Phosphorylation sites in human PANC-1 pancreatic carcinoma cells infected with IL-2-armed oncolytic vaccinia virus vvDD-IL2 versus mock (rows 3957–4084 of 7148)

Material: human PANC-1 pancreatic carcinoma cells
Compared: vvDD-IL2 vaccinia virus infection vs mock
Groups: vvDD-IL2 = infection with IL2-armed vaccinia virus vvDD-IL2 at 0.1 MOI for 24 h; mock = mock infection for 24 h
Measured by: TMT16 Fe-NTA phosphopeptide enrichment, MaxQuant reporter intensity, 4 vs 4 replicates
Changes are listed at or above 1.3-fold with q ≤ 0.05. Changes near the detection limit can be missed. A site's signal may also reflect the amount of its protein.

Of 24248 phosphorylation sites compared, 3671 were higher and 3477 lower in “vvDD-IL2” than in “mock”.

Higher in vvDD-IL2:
{"Gene": "DDX47", "Residue": "S424", "Protein id": "Q9H0S4", "Fold": "1.6-fold", "Same direction in": "4/4", "q": 0.0006}
{"Gene": "ARHGAP12", "Residue": "S612", "Protein id": "Q8IWW6", "Fold": "1.6-fold", "Same direction in": "4/4", "q": 0.007}
{"Gene": "CHEK1", "Residue": "S317", "Protein id": "O14757", "Fold": "1.6-fold", "Same direction in": "4/4", "q": 0.0006}
{"Gene": "SRSF7", "Residue": "S221", "Protein id": "Q16629", "Fold": "1.6-fold", "Same direction in": "4/4", "q": 0.02}
{"Gene": "RIF1", "Residue": "S1556", "Protein id": "Q5UIP0", "Fold": "1.6-fold", "Same direction in": "4/4", "q": 0.001}
{"Gene": "PYM1", "Residue": "S64", "Protein id": "Q9BRP8", "Fold": "1.6-fold", "Same direction in": "4/4", "q": 0.006}
{"Gene": "OXSR1", "Residue": "S425", "Protein id": "O95747", "Fold": "1.6-fold", "Same direction in": "4/4", "q": 0.0004}
{"Gene": "PTPN2", "Residue": "S298", "Protein id": "P17706", "Fold": "1.6-fold", "Same direction in": "4/4", "q": "8e-05"}
{"Gene": "COPZ1", "Residue": "S161", "Protein id": "P61923", "Fold": "1.6-fold", "Same direction in": "4/4", "q": 0.003}
{"Gene": "HMG20A", "Residue": "S20", "Protein id": "Q9NP66", "Fold": "1.6-fold", "Same direction in": "4/4", "q": 0.0004}
{"Gene": "ZC3H11A", "Residue": "T762", "Protein id": "O75152", "Fold": "1.6-fold", "Same direction in": "4/4", "q": 0.001}
{"Gene": "RPRD2", "Residue": "S1099", "Protein id": "Q5VT52", "Fold": "1.6-fold", "Same direction in": "4/4", "q": 0.003}
{"Gene": "RBMXL1", "Residue": "S175", "Protein id": "Q96E39", "Fold": "1.6-fold", "Same direction in": "4/4", "q": 0.002}
{"Gene": "SLC12A7", "Residue": "S108", "Protein id": "Q9Y666", "Fold": "1.6-fold", "Same direction in": "4/4", "q": 0.0004}
{"Gene": "EPS15L1", "Residue": "S708", "Protein id": "Q9UBC2", "Fold": "1.6-fold", "Same direction in": "4/4", "q": 0.003}
{"Gene": "SPCS2", "Residue": "T28", "Protein id": "Q15005", "Fold": "1.6-fold", "Same direction in": "4/4", "q": 0.04}
{"Gene": "TRIM28", "Residue": "S26", "Protein id": "Q13263", "Fold": "1.6-fold", "Same direction in": "4/4", "q": 0.0007}
{"Gene": "AHNAK2", "Residue": "S5672", "Protein id": "Q8IVF2", "Fold": "1.6-fold", "Same direction in": "4/4", "q": 0.002}
{"Gene": "ANKRD33B", "Residue": "S405", "Protein id": "A6NCL7", "Fold": "1.6-fold", "Same direction in": "4/4", "q": 0.006}
{"Gene": "EIF5", "Residue": "S410", "Protein id": "P55010", "Fold": "1.6-fold", "Same direction in": "4/4", "q": 0.0003}
{"Gene": "OSBPL8", "Residue": "S110", "Protein id": "Q9BZF1", "Fold": "1.6-fold", "Same direction in": "4/4", "q": 0.0006}
{"Gene": "CSPP1", "Residue": "S1207", "Protein id": "Q1MSJ5", "Fold": "1.6-fold", "Same direction in": "4/4", "q": 0.0002}
{"Gene": "KHDRBS1", "Residue": "T33", "Protein id": "Q07666", "Fold": "1.6-fold", "Same direction in": "4/4", "q": 0.005}
{"Gene": "MPZL1", "Residue": "Y263", "Protein id": "O95297", "Fold": "1.6-fold", "Same direction in": "4/4", "q": 0.01}
{"Gene": "PABIR2", "Residue": "S15", "Protein id": "Q7Z309", "Fold": "1.6-fold", "Same direction in": "4/4", "q": 0.0002}
{"Gene": "PCM1", "Residue": "S378", "Protein id": "Q15154", "Fold": "1.6-fold", "Same direction in": "4/4", "q": 0.003}
{"Gene": "NUP98", "Residue": "S1014", "Protein id": "P52948", "Fold": "1.6-fold", "Same direction in": "4/4", "q": 0.003}
{"Gene": "LMNA", "Residue": "S615", "Protein id": "P02545", "Fold": "1.6-fold", "Same direction in": "4/4", "q": 0.004}
{"Gene": "ZNF532", "Residue": "S1297", "Protein id": "Q9HCE3", "Fold": "1.6-fold", "Same direction in": "4/4", "q": 0.01}
{"Gene": "DDX41", "Residue": "S66", "Protein id": "Q9UJV9", "Fold": "1.6-fold", "Same direction in": "4/4", "q": 0.008}
{"Gene": "KDM3B", "Residue": "S278", "Protein id": "Q7LBC6", "Fold": "1.6-fold", "Same direction in": "4/4", "q": 0.003}
{"Gene": "USP28", "Residue": "S508", "Protein id": "Q96RU2", "Fold": "1.6-fold", "Same direction in": "4/4", "q": 0.0002}
{"Gene": "UBXN7", "Residue": "S288", "Protein id": "O94888", "Fold": "1.6-fold", "Same direction in": "4/4", "q": 0.008}
{"Gene": "RIC1", "Residue": "S1037", "Protein id": "Q4ADV7", "Fold": "1.6-fold", "Same direction in": "4/4", "q": 0.002}
{"Gene": "MYH9", "Residue": "S1297", "Protein id": "P35579", "Fold": "1.6-fold", "Same direction in": "4/4", "q": 0.009}
{"Gene": "EPB41L1", "Residue": "S544", "Protein id": "Q9H4G0", "Fold": "1.6-fold", "Same direction in": "4/4", "q": 0.002}
{"Gene": "ZFC3H1", "Residue": "S1046", "Protein id": "O60293", "Fold": "1.6-fold", "Same direction in": "4/4", "q": 0.001}
{"Gene": "SLTM", "Residue": "S139", "Protein id": "Q9NWH9", "Fold": "1.6-fold", "Same direction in": "4/4", "q": 0.005}
{"Gene": "GSPT2", "Residue": "S169", "Protein id": "Q8IYD1", "Fold": "1.6-fold", "Same direction in": "4/4", "q": 0.002}
{"Gene": "SPART", "Residue": "S102", "Protein id": "Q8N0X7", "Fold": "1.6-fold", "Same direction in": "4/4", "q": 0.0008}
{"Gene": "PUM1", "Residue": "S98", "Protein id": "Q14671", "Fold": "1.6-fold", "Same direction in": "4/4", "q": 0.008}
{"Gene": "AHNAK2", "Residue": "S1710", "Protein id": "Q8IVF2", "Fold": "1.6-fold", "Same direction in": "4/4", "q": 0.0004}
{"Gene": "PDE3B", "Residue": "S280", "Protein id": "Q13370", "Fold": "1.6-fold", "Same direction in": "4/4", "q": 0.0003}
{"Gene": "TLK2", "Residue": "S35 and/or S38 and/or S41", "Protein id": "Q86UE8", "Fold": "1.6-fold", "Same direction in": "4/4", "q": 0.001}
{"Gene": "SRGAP2", "Residue": "S1053", "Protein id": "O75044", "Fold": "1.6-fold", "Same direction in": "4/4", "q": 0.003}
{"Gene": "HNRNPC", "Residue": "T247", "Protein id": "P07910", "Fold": "1.6-fold", "Same direction in": "4/4", "q": 0.04}
{"Gene": "KRT8", "Residue": "S37", "Protein id": "P05787", "Fold": "1.6-fold", "Same direction in": "4/4", "q": 0.0003}
{"Gene": "PCM1", "Residue": "S1754", "Protein id": "Q15154", "Fold": "1.6-fold", "Same direction in": "4/4", "q": 0.004}
{"Gene": "FRYL", "Residue": "S1981", "Protein id": "O94915", "Fold": "1.6-fold", "Same direction in": "4/4", "q": 0.01}
{"Gene": "VIM", "Residue": "S430", "Protein id": "P08670", "Fold": "1.6-fold", "Same direction in": "4/4", "q": 0.006}
{"Gene": "BDP1", "Residue": "S2471", "Protein id": "A6H8Y1", "Fold": "1.6-fold", "Same direction in": "4/4", "q": 0.0009}
{"Gene": "HUWE1", "Residue": "S3051", "Protein id": "Q7Z6Z7", "Fold": "1.6-fold", "Same direction in": "4/4", "q": 0.03}
{"Gene": "CAMK2G", "Residue": "T287", "Protein id": "Q13555", "Fold": "1.6-fold", "Same direction in": "4/4", "q": 0.003}
{"Gene": "MPHOSPH8", "Residue": "S400", "Protein id": "Q99549", "Fold": "1.6-fold", "Same direction in": "4/4", "q": 0.002}
{"Gene": "HNRNPF", "Residue": "S104", "Protein id": "P52597", "Fold": "1.6-fold", "Same direction in": "4/4", "q": 0.004}
{"Gene": "EGFR", "Residue": "T693", "Protein id": "P00533", "Fold": "1.6-fold", "Same direction in": "4/4", "q": 0.01}
{"Gene": "PARD3", "Residue": "S1335", "Protein id": "Q8TEW0", "Fold": "1.6-fold", "Same direction in": "4/4", "q": 0.0005}
{"Gene": "TLK1", "Residue": "S133", "Protein id": "Q9UKI8", "Fold": "1.6-fold", "Same direction in": "4/4", "q": 0.001}
{"Gene": "AHNAK", "Residue": "S3411", "Protein id": "Q09666", "Fold": "1.6-fold", "Same direction in": "4/4", "q": 0.001}
{"Gene": "PAIP1", "Residue": "S109", "Protein id": "Q9H074", "Fold": "1.6-fold", "Same direction in": "4/4", "q": 0.0005}
{"Gene": "VAPB", "Residue": "S159", "Protein id": "O95292", "Fold": "1.6-fold", "Same direction in": "4/4", "q": 0.0006}
{"Gene": "ACIN1", "Residue": "S243", "Protein id": "Q9UKV3", "Fold": "1.6-fold", "Same direction in": "4/4", "q": 0.0006}
{"Gene": "MAP1B", "Residue": "S891", "Protein id": "P46821", "Fold": "1.6-fold", "Same direction in": "4/4", "q": "9e-05"}
{"Gene": "DFFA", "Residue": "S28", "Protein id": "O00273", "Fold": "1.6-fold", "Same direction in": "4/4", "q": 0.003}

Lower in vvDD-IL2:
{"Gene": "AHNAK", "Site": "S2387", "Protein id": "Q09666", "Fold": "1.5-fold", "Same direction in": "4/4", "q": 0.002}
{"Gene": "IRS1", "Site": "S1078", "Protein id": "P35568", "Fold": "1.5-fold", "Same direction in": "4/4", "q": 0.0002}
{"Gene": "PARP14", "Site": "S33", "Protein id": "Q460N5", "Fold": "1.5-fold", "Same direction in": "4/4", "q": 0.0007}
{"Gene": "PCM1", "Site": "S1304", "Protein id": "Q15154", "Fold": "1.5-fold", "Same direction in": "4/4", "q": 0.006}
{"Gene": "SASH1", "Site": "S743", "Protein id": "O94885", "Fold": "1.5-fold", "Same direction in": "4/4", "q": 0.006}
{"Gene": "ANLN", "Site": "S323", "Protein id": "Q9NQW6", "Fold": "1.5-fold", "Same direction in": "4/4", "q": 0.02}
{"Gene": "RFC1", "Site": "S552", "Protein id": "P35251", "Fold": "1.5-fold", "Same direction in": "4/4", "q": 0.003}
{"Gene": "SKA3", "Site": "S283", "Protein id": "Q8IX90", "Fold": "1.5-fold", "Same direction in": "4/4", "q": 0.03}
{"Gene": "JCAD", "Site": "S755", "Protein id": "Q9P266", "Fold": "1.5-fold", "Same direction in": "4/4", "q": 0.002}
{"Gene": "DST", "Site": "S2553", "Protein id": "Q03001", "Fold": "1.5-fold", "Same direction in": "4/4", "q": 0.03}
{"Gene": "EHMT2", "Site": "S119", "Protein id": "Q96KQ7", "Fold": "1.5-fold", "Same direction in": "4/4", "q": 0.0005}
{"Gene": "INCENP", "Site": "S306", "Protein id": "Q9NQS7", "Fold": "1.5-fold", "Same direction in": "4/4", "q": 0.02}
{"Gene": "U2SURP", "Site": "S811", "Protein id": "O15042", "Fold": "1.5-fold", "Same direction in": "4/4", "q": 0.02}
{"Gene": "ANKHD1", "Site": "S1679", "Protein id": "Q8IWZ3", "Fold": "1.5-fold", "Same direction in": "4/4", "q": 0.0007}
{"Gene": "WDR3", "Site": "S923", "Protein id": "Q9UNX4", "Fold": "1.5-fold", "Same direction in": "4/4", "q": 0.03}
{"Gene": "JPT1", "Site": "T54", "Protein id": "Q9UK76", "Fold": "1.5-fold", "Same direction in": "4/4", "q": 0.01}
{"Gene": "SPECC1", "Site": "S315", "Protein id": "Q5M775", "Fold": "1.5-fold", "Same direction in": "4/4", "q": 0.004}
{"Gene": "GTSE1", "Site": "S594", "Protein id": "Q9NYZ3", "Fold": "1.5-fold", "Same direction in": "4/4", "q": 0.008}
{"Gene": "PTPN3", "Site": "S357", "Protein id": "P26045", "Fold": "1.5-fold", "Same direction in": "4/4", "q": 0.0009}
{"Gene": "ARHGEF26", "Site": "S333", "Protein id": "Q96DR7", "Fold": "1.5-fold", "Same direction in": "4/4", "q": 0.02}
{"Gene": "HMGA1", "Site": "T53", "Protein id": "P17096", "Fold": "1.5-fold", "Same direction in": "4/4", "q": 0.0004}
{"Gene": "ITPRID2", "Site": "S641", "Protein id": "P28290", "Fold": "1.5-fold", "Same direction in": "4/4", "q": 0.01}
{"Gene": "HDAC4", "Site": "S246", "Protein id": "P56524", "Fold": "1.5-fold", "Same direction in": "4/4", "q": 0.0009}
{"Gene": "WASHC2A", "Site": "S160", "Protein id": "Q641Q2", "Fold": "1.5-fold", "Same direction in": "4/4", "q": 0.005}
{"Gene": "KIF2C", "Site": "S95", "Protein id": "Q99661", "Fold": "1.5-fold", "Same direction in": "4/4", "q": 0.01}
{"Gene": "BLTP1", "Site": "S1323", "Protein id": "Q2LD37", "Fold": "1.5-fold", "Same direction in": "4/4", "q": 0.003}
{"Gene": "SERF1A", "Site": "S34", "Protein id": "O75920", "Fold": "1.5-fold", "Same direction in": "4/4", "q": 0.04}
{"Gene": "PAK4", "Site": "T207", "Protein id": "O96013", "Fold": "1.5-fold", "Same direction in": "4/4", "q": 0.04}
{"Gene": "AFAP1", "Site": "S711", "Protein id": "Q8N556", "Fold": "1.5-fold", "Same direction in": "4/4", "q": 0.007}
{"Gene": "HMMR", "Site": "S20", "Protein id": "O75330", "Fold": "1.5-fold", "Same direction in": "4/4", "q": 0.009}
{"Gene": "SLK", "Site": "T1097", "Protein id": "Q9H2G2", "Fold": "1.5-fold", "Same direction in": "4/4", "q": 0.02}
{"Gene": "DSP", "Site": "S2024", "Protein id": "P15924", "Fold": "1.5-fold", "Same direction in": "4/4", "q": 0.02}
{"Gene": "KIF20A", "Site": "S532", "Protein id": "O95235", "Fold": "1.5-fold", "Same direction in": "4/4", "q": 0.002}
{"Gene": "ORC1", "Site": "T337", "Protein id": "Q13415", "Fold": "1.5-fold", "Same direction in": "4/4", "q": 0.009}
{"Gene": "MKI67", "Site": "S125", "Protein id": "P46013", "Fold": "1.5-fold", "Same direction in": "4/4", "q": 0.007}
{"Gene": "AKAP13", "Site": "S650", "Protein id": "Q12802", "Fold": "1.5-fold", "Same direction in": "4/4", "q": 0.006}
{"Gene": "FSAF1", "Site": "S86", "Protein id": "Q8NDD1", "Fold": "1.5-fold", "Same direction in": "4/4", "q": 0.005}
{"Gene": "ERCC6L", "Site": "S864", "Protein id": "Q2NKX8", "Fold": "1.5-fold", "Same direction in": "4/4", "q": 0.004}
{"Gene": "FLYWCH2", "Site": "S21", "Protein id": "Q96CP2", "Fold": "1.5-fold", "Same direction in": "4/4", "q": 0.001}
{"Gene": "DFFA", "Site": "S315", "Protein id": "O00273", "Fold": "1.5-fold", "Same direction in": "4/4", "q": 0.02}
{"Gene": "FOXC2", "Site": "T197", "Protein id": "Q99958", "Fold": "1.5-fold", "Same direction in": "4/4", "q": 0.002}
{"Gene": "MACF1", "Site": "S7459", "Protein id": "H3BPE1", "Fold": "1.5-fold", "Same direction in": "4/4", "q": 0.001}
{"Gene": "CDR2", "Site": "S311", "Protein id": "Q01850", "Fold": "1.5-fold", "Same direction in": "4/4", "q": 0.02}
{"Gene": "RABGAP1L", "Site": "S490", "Protein id": "Q5R372", "Fold": "1.5-fold", "Same direction in": "4/4", "q": 0.03}
{"Gene": "SLTM", "Site": "S498", "Protein id": "Q9NWH9", "Fold": "1.5-fold", "Same direction in": "4/4", "q": 0.01}
{"Gene": "RPL12", "Site": "S38", "Protein id": "P30050", "Fold": "1.5-fold", "Same direction in": "4/4", "q": 0.02}
{"Gene": "PHF8", "Site": "S880", "Protein id": "Q9UPP1", "Fold": "1.5-fold", "Same direction in": "4/4", "q": 0.0008}
{"Gene": "KIFC1", "Site": "S31", "Protein id": "Q9BW19", "Fold": "1.5-fold", "Same direction in": "4/4", "q": 0.02}
{"Gene": "NONO", "Site": "T15", "Protein id": "Q15233", "Fold": "1.5-fold", "Same direction in": "4/4", "q": 0.02}
{"Gene": "SF3B1", "Site": "T207", "Protein id": "O75533", "Fold": "1.5-fold", "Same direction in": "4/4", "q": 0.001}
{"Gene": "ANKHD1", "Site": "T1538", "Protein id": "Q8IWZ3", "Fold": "1.5-fold", "Same direction in": "4/4", "q": 0.002}
{"Gene": "BEGAIN", "Site": "S465", "Protein id": "Q9BUH8", "Fold": "1.5-fold", "Same direction in": "4/4", "q": 0.04}
{"Gene": "MAP3K20", "Site": "S637", "Protein id": "Q9NYL2", "Fold": "1.5-fold", "Same direction in": "4/4", "q": 0.0004}
{"Gene": "ANKRD50", "Site": "S1183", "Protein id": "Q9ULJ7", "Fold": "1.5-fold", "Same direction in": "4/4", "q": 0.005}
{"Gene": "PPM1J", "Site": "S76", "Protein id": "Q5JR12", "Fold": "1.5-fold", "Same direction in": "4/4", "q": 0.001}
{"Gene": "LMNB2", "Site": "S37", "Protein id": "Q03252", "Fold": "1.5-fold", "Same direction in": "4/4", "q": 0.004}
{"Gene": "HSPA4", "Site": "S647", "Protein id": "P34932", "Fold": "1.5-fold", "Same direction in": "4/4", "q": 0.05}
{"Gene": "ZNF771", "Site": "T226", "Protein id": "Q7L3S4", "Fold": "1.5-fold", "Same direction in": "4/4", "q": 0.006}
{"Gene": "LPIN1", "Site": "S294", "Protein id": "Q14693", "Fold": "1.5-fold", "Same direction in": "4/4", "q": 0.0005}
{"Gene": "ANLN", "Site": "S561", "Protein id": "Q9NQW6", "Fold": "1.5-fold", "Same direction in": "4/4", "q": 0.02}
{"Gene": "KIAA1671", "Site": "S774", "Protein id": "Q9BY89", "Fold": "1.5-fold", "Same direction in": "4/4", "q": 0.004}
{"Gene": "WASHC2A", "Site": "S802", "Protein id": "Q641Q2", "Fold": "1.5-fold", "Same direction in": "4/4", "q": 0.02}
{"Gene": "NPM1", "Site": "S139", "Protein id": "P06748", "Fold": "1.5-fold", "Same direction in": "4/4", "q": 0.001}
{"Gene": "SYNRG", "Site": "S809", "Protein id": "Q9UMZ2", "Fold": "1.5-fold", "Same direction in": "4/4", "q": 0.02}